inter-alpha-trypsin inhibitor heavy chain H4 isoform X10 (XP_020924177.1) in Sus scrofa

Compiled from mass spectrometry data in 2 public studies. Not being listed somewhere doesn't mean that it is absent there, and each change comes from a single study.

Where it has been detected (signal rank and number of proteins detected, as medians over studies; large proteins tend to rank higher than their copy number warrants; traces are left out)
* skeletal muscle [rank 330 of 1800 (2 studies, 290 to 360)]
* skeletal muscle (thigh) [rank 400 of 1700 (1 study)]
* skeletal muscle (upper arm) [rank 430 of 1600 (1 study)]